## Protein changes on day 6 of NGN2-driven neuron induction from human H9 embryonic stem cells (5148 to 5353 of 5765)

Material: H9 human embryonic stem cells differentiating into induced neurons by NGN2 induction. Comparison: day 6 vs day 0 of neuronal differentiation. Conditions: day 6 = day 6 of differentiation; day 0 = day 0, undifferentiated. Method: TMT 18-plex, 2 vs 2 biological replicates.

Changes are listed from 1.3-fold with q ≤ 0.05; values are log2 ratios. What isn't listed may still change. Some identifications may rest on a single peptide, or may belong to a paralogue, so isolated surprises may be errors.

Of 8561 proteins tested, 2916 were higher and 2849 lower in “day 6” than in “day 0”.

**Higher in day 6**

| Gene name | Log2 ratio | Replicates agreeing | q |
| --- | --- | --- | --- |
| GRHPR | +0.5 | 2/2 | 2e-05 |
| IFI16 | +0.5 | 2/2 | 0.006 |
| SAMM50 | +0.5 | 2/2 | 2e-05 |
| OSTM1 | +0.5 | 2/2 | 0.001 |
| SDCBP | +0.5 | 2/2 | 2e-05 |
| BAD | +0.5 | 2/2 | 3e-05 |
| ELF2 | +0.5 | 2/2 | 6e-05 |
| PTCH1 | +0.5 | 2/2 | 0.004 |
| GANAB | +0.5 | 2/2 | 2e-05 |
| SBF2 | +0.5 | 2/2 | 2e-05 |
| SMCHD1 | +0.5 | 2/2 | 3e-05 |
| FLYWCH1 | +0.5 | 2/2 | 0.004 |
| ANKHD1 | +0.5 | 2/2 | 2e-05 |
| NDUFA12 | +0.5 | 2/2 | 2e-05 |
| RAP2B | +0.5 | 2/2 | 7e-05 |
| GGA1 | +0.5 | 2/2 | 2e-05 |
| MRPL46 | +0.5 | 2/2 | 0.02 |
| COPZ1 | +0.5 | 2/2 | 0.001 |
| ACTR3B | +0.5 | 2/2 | 4e-05 |
| CEP170 | +0.5 | 2/2 | 2e-05 |
| RANBP9 | +0.5 | 2/2 | 2e-05 |
| DENND6A | +0.5 | 2/2 | 2e-05 |
| ITSN2 | +0.5 | 2/2 | 6e-05 |
| TMCO3 | +0.5 | 2/2 | 0.002 |
| PTK7 | +0.5 | 2/2 | 7e-05 |
| HNRNPUL1 | +0.5 | 2/2 | 2e-05 |
| ARL6IP5 | +0.5 | 2/2 | 5e-05 |
| PPTC7 | +0.5 | 2/2 | 6e-05 |
| SRGAP2 | +0.5 | 2/2 | 2e-05 |
| STX8 | +0.5 | 2/2 | 9e-05 |
| CRELD2 | +0.5 | 2/2 | 2e-05 |
| ADAP1 | +0.5 | 2/2 | 0.001 |
| NDUFC2 | +0.5 | 2/2 | 0.0002 |
| VPS18 | +0.5 | 2/2 | 2e-05 |
| TTC7A | +0.5 | 2/2 | 0.007 |
| PRDM15 | +0.5 | 2/2 | 0.0005 |
| TCF3 | +0.5 | 2/2 | 3e-05 |
| IPO9 | +0.5 | 2/2 | 2e-05 |
| MAP4K4 | +0.5 | 2/2 | 0.0002 |
| UBN1 | +0.5 | 2/2 | 0.0001 |
| HNRNPR | +0.5 | 2/2 | 4e-05 |
| TSEN15 | +0.5 | 2/2 | 0.0006 |
| HSPG2 | +0.5 | 2/2 | 0.004 |
| MED30 | +0.5 | 2/2 | 0.0002 |
| ZBED1 | +0.5 | 2/2 | 3e-05 |
| TBP | +0.5 | 2/2 | 0.003 |
| MIER2 | +0.5 | 2/2 | 0.002 |
| CTSA | +0.5 | 2/2 | 6e-05 |
| IRAK1 | +0.5 | 2/2 | 9e-05 |
| LIN37 | +0.5 | 2/2 | 0.004 |
| AMZ2 | +0.5 | 2/2 | 0.0002 |
| ADGRA3 | +0.5 | 2/2 | 0.002 |
| PRKAG2 | +0.5 | 2/2 | 0.0005 |
| STX7 | +0.5 | 2/2 | 3e-05 |
| TADA2B | +0.5 | 2/2 | 0.0002 |
| RWDD2B | +0.5 | 2/2 | 0.02 |
| AAMDC | +0.5 | 2/2 | 0.0005 |
| TLE5 | +0.5 | 2/2 | 0.005 |
| ASH2L | +0.5 | 2/2 | 4e-05 |
| FHL1 | +0.5 | 2/2 | 0.0001 |
| CRK | +0.5 | 2/2 | 3e-05 |
| RXRB | +0.5 | 2/2 | 3e-05 |
| VAC14 | +0.5 | 2/2 | 0.0001 |
| KIRREL1 | +0.5 | 2/2 | 3e-05 |
| ME2 | +0.5 | 2/2 | 3e-05 |
| CORO2A | +0.5 | 2/2 | 0.0004 |
| SEC61A1 | +0.5 | 2/2 | 4e-05 |
| PPIA | +0.5 | 2/2 | 7e-05 |
| LIN9 | +0.5 | 2/2 | 0.004 |
| ALDH1A1 | +0.5 | 2/2 | 0.002 |
| DCAF1 | +0.5 | 2/2 | 3e-05 |
| RNF113A | +0.5 | 2/2 | 0.003 |
| BANP | +0.5 | 2/2 | 0.003 |
| CAMSAP1 | +0.5 | 2/2 | 0.0004 |
| ABHD17A | +0.5 | 2/2 | 0.001 |
| CLASP1 | +0.5 | 2/2 | 3e-05 |
| NDUFB9 | +0.5 | 2/2 | 3e-05 |
| CAPZB | +0.5 | 2/2 | 3e-05 |
| HERC3 | +0.5 | 2/2 | 0.002 |
| USP20 | +0.5 | 2/2 | 0.02 |
| PCBD1 | +0.5 | 2/2 | 0.0001 |
| NDUFA4 | +0.5 | 2/2 | 4e-05 |
| MAST2 | +0.5 | 2/2 | 5e-05 |
| SCRIB | +0.5 | 2/2 | 4e-05 |
| ALDH9A1 | +0.5 | 2/2 | 6e-05 |
| PTPRS | +0.5 | 2/2 | 0.001 |
| GNAI3 | +0.5 | 2/2 | 3e-05 |
| HECTD3 | +0.5 | 2/2 | 3e-05 |
| RCBTB2 | +0.5 | 2/2 | 0.008 |
| UBA2 | +0.5 | 2/2 | 3e-05 |
| PARS2 | +0.5 | 2/2 | 4e-05 |
| MMUT | +0.5 | 2/2 | 5e-05 |
| EPS15 | +0.5 | 2/2 | 3e-05 |
| TLN2 | +0.5 | 2/2 | 3e-05 |
| NGLY1 | +0.5 | 2/2 | 6e-05 |
| ZNF777 | +0.5 | 2/2 | 0.0008 |
| RASA1 | +0.5 | 2/2 | 3e-05 |
| GABPA | +0.5 | 2/2 | 0.0001 |
| MSL1 | +0.5 | 2/2 | 0.0004 |
| SMARCC2 | +0.5 | 2/2 | 3e-05 |
| GNG5 | +0.5 | 2/2 | 0.002 |
| CEP97 | +0.5 | 2/2 | 0.0001 |
| RAB35 | +0.5 | 2/2 | 3e-05 |

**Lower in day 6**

| Gene name | Log2 ratio | Replicates agreeing | q |
| --- | --- | --- | --- |
| HNRNPL | -0.5 | 2/2 | 8e-05 |
| ARHGEF1 | -0.5 | 2/2 | 3e-05 |
| HUS1 | -0.5 | 2/2 | 0.0007 |
| MRPL9 | -0.5 | 2/2 | 3e-05 |
| NAA16 | -0.5 | 2/2 | 3e-05 |
| THAP11 | -0.5 | 2/2 | 0.004 |
| HAUS4 | -0.5 | 2/2 | 3e-05 |
| RPSA | -0.5 | 2/2 | 3e-05 |
| TPRN | -0.5 | 2/2 | 0.003 |
| ARIH2 | -0.5 | 2/2 | 5e-05 |
| SMNDC1 | -0.5 | 2/2 | 3e-05 |
| EXOSC7 | -0.5 | 2/2 | 5e-05 |
| SRSF7 | -0.5 | 2/2 | 3e-05 |
| GPN1 | -0.5 | 2/2 | 0.0001 |
| SLC12A7 | -0.5 | 2/2 | 4e-05 |
| KRAS | -0.5 | 2/2 | 0.0002 |
| RNF181 | -0.5 | 2/2 | 0.007 |
| RNF126 | -0.5 | 2/2 | 0.01 |
| DNASE2 | -0.5 | 2/2 | 0.001 |
| ACP6 | -0.4 | 2/2 | 0.0005 |
| GYG2 | -0.4 | 2/2 | 0.01 |
| STIP1 | -0.4 | 2/2 | 4e-05 |
| SAFB | -0.4 | 2/2 | 0.0001 |
| ALG6 | -0.4 | 2/2 | 0.0002 |
| ULK4 | -0.4 | 2/2 | 0.0004 |
| SNX27 | -0.4 | 2/2 | 0.0002 |
| YARS1 | -0.4 | 2/2 | 6e-05 |
| STAT5B | -0.4 | 2/2 | 4e-05 |
| VPS72 | -0.4 | 2/2 | 0.02 |
| RUVBL1 | -0.4 | 2/2 | 4e-05 |
| NUF2 | -0.4 | 2/2 | 5e-05 |
| UBE4B | -0.4 | 2/2 | 0.0003 |
| GADD45GIP1 | -0.4 | 2/2 | 4e-05 |
| TRIM5 | -0.4 | 2/2 | 0.0002 |
| BRD4 | -0.4 | 2/2 | 0.0001 |
| CTPS2 | -0.4 | 2/2 | 4e-05 |
| MBOAT7 | -0.4 | 2/2 | 0.0005 |
| NME1 | -0.4 | 2/2 | 5e-05 |
| POLG | -0.4 | 2/2 | 9e-05 |
| SAMD4A | -0.4 | 2/2 | 0.0008 |
| PLIN2 | -0.4 | 2/2 | 0.0004 |
| ATXN2 | -0.4 | 2/2 | 4e-05 |
| TMEM183BP | -0.4 | 2/2 | 0.0008 |
| COX5A | -0.4 | 2/2 | 0.002 |
| FKBP8 | -0.4 | 2/2 | 7e-05 |
| ZNF219 | -0.4 | 2/2 | 0.0002 |
| TMA7 | -0.4 | 2/2 | 4e-05 |
| MALSU1 | -0.4 | 2/2 | 0.0005 |
| PLCH1 | -0.4 | 2/2 | 5e-05 |
| RBM39 | -0.4 | 2/2 | 9e-05 |
| UBE2T | -0.4 | 2/2 | 0.001 |
| NCAPG2 | -0.4 | 2/2 | 4e-05 |
| ZBTB9 | -0.4 | 2/2 | 0.004 |
| POLD2 | -0.4 | 2/2 | 0.0003 |
| TPMT | -0.4 | 2/2 | 4e-05 |
| TMA16 | -0.4 | 2/2 | 5e-05 |
| PPP2R1A | -0.4 | 2/2 | 5e-05 |
| CDC16 | -0.4 | 2/2 | 4e-05 |
| EXD2 | -0.4 | 2/2 | 9e-05 |
| FASTKD2 | -0.4 | 2/2 | 0.0001 |
| TTC19 | -0.4 | 2/2 | 0.0001 |
| DAB2 | -0.4 | 2/2 | 0.0004 |
| OXNAD1 | -0.4 | 2/2 | 4e-05 |
| ACBD6 | -0.4 | 2/2 | 0.0005 |
| GMPPB | -0.4 | 2/2 | 0.0001 |
| SLC25A6 | -0.4 | 2/2 | 4e-05 |
| PHB1 | -0.4 | 2/2 | 4e-05 |
| NECTIN2 | -0.4 | 2/2 | 0.0003 |
| ITPRIP | -0.4 | 2/2 | 0.0007 |
| ZNF430 | -0.4 | 2/2 | 0.003 |
| JAG1 | -0.4 | 2/2 | 0.001 |
| FBRSL1 | -0.4 | 2/2 | 0.0007 |
| RPS3A | -0.4 | 2/2 | 0.0001 |
| SON | -0.4 | 2/2 | 4e-05 |
| RBL1 | -0.4 | 2/2 | 9e-05 |
| BAG4 | -0.4 | 2/2 | 5e-05 |
| GTPBP6 | -0.4 | 2/2 | 5e-05 |
| ZNF253 | -0.4 | 2/2 | 0.008 |
| CDC73 | -0.4 | 2/2 | 5e-05 |
| ERP29 | -0.4 | 2/2 | 0.0001 |
| ENAH | -0.4 | 2/2 | 0.0001 |
| TRIP12 | -0.4 | 2/2 | 5e-05 |
| MRPL12 | -0.4 | 2/2 | 0.001 |
| YTHDF2 | -0.4 | 2/2 | 0.001 |
| EMC7 | -0.4 | 2/2 | 5e-05 |
| TXLNA | -0.4 | 2/2 | 5e-05 |
| RNF25 | -0.4 | 2/2 | 9e-05 |
| RAB9B | -0.4 | 2/2 | 5e-05 |
| TNFAIP8 | -0.4 | 2/2 | 0.002 |
| PMPCA | -0.4 | 2/2 | 5e-05 |
| PSMC5 | -0.4 | 2/2 | 0.0002 |
| COX20 | -0.4 | 2/2 | 0.0006 |
| MIER1 | -0.4 | 2/2 | 5e-05 |
| BRD3 | -0.4 | 2/2 | 0.0001 |
| ITGB3BP | -0.4 | 2/2 | 0.004 |
| IREB2 | -0.4 | 2/2 | 9e-05 |
| SMARCC1 | -0.4 | 2/2 | 5e-05 |
| CHD4 | -0.4 | 2/2 | 0.0001 |
| FCF1 | -0.4 | 2/2 | 0.004 |
| NELL2 | -0.4 | 2/2 | 0.0006 |
| PLIN3 | -0.4 | 2/2 | 5e-05 |
| SDHB | -0.4 | 2/2 | 5e-05 |
| RAB3GAP1 | -0.4 | 2/2 | 5e-05 |